Danio rerio txnl1 Thioredoxin-like 1

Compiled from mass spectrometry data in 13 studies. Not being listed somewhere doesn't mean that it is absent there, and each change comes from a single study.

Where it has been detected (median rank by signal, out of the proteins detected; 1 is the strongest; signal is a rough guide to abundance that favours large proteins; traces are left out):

- PAC2 cells; rank 200 of 6400 (1 study)
- sperm; rank 430 of 4700 (1 study)
- liver; rank 670 of 5200 (1 study)
- testis; rank 370 of 1100 (1 study)
- embryo; rank 680 of 2700 (2 studies, 400 to 970)
- larva; rank 840 of 3700 (2 studies, 720 to 950)
- ventricle; rank 1200 of 5000 (1 study)
- endothelial cells; rank 750 of 2000 (1 study)
- larval trunk; rank 1300 of 5700 (1 study)
- atrium; rank 1300 of 5300 (1 study)
- eye; rank 1200 of 2700 (1 study)

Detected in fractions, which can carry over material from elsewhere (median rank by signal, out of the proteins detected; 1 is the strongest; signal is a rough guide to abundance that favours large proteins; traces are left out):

- lens, cortex; rank 470 of 1600 (1 study)

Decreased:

- zebrafish PAC2 embryonic cell line cultured cells | day 28 (late stationary phase) vs day 4 (early exponential phase) | 1.5x (n=3)

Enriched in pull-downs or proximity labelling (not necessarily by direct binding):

- BONCAT (DBCO-agarose click) pull-downs from whole zebrafish larvae | AHA-labeled (4 mM, 48 h) vs unlabeled control | 5.7x (n=3)
- BONCAT (DBCO-agarose click) pull-downs from whole zebrafish larvae | AHA-labeled (12 h, night) vs unlabeled control | 4.3x (n=3)